**HDGFL2 (HDGF like 2) in Sus scrofa**

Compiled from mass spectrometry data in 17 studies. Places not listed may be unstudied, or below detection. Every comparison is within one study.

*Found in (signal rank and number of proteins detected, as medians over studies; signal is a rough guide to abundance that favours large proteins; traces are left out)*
* cecum	#420 of 3500 (1 study)
* endometrium	#880 of 5100 (1 study)
* lung	#1200 of 4200 (2 studies, 920 to 1500)
* kidney	#1300 of 3300 (1 study)
* pancreatic ductal organoids	#2100 of 8300 (1 study)
* pancreas	#1900 of 6500 (2 studies, 1800 to 2100)
* right ventricle	#1900 of 5000 (1 study)
* left ventricle	#2000 of 5000 (1 study)
* left atrium	#2200 of 5200 (1 study)
* heart left ventricle	#1800 of 3500 (1 study)
* right atrium	#2200 of 5200 (1 study)
* pituitary gland	#2400 of 6400 (1 study)
* anterior pituitary cells	#2500 of 6400 (1 study)
* liver	#2600 of 5600 (1 study)
* lung lower lobe	#2100 of 3200 (1 study)
* cerebral cortex	#2500 of 4600 (1 study)
* lung	#3100 of 4600 (1 study)
* longissimus dorsi muscle	#3400 of 5100 (1 study)

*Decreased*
* longissimus dorsi muscle of small-body Lijiang pigs | 6 months vs 0 months old, small-body Lijiang pigs | 1.7x (n=3)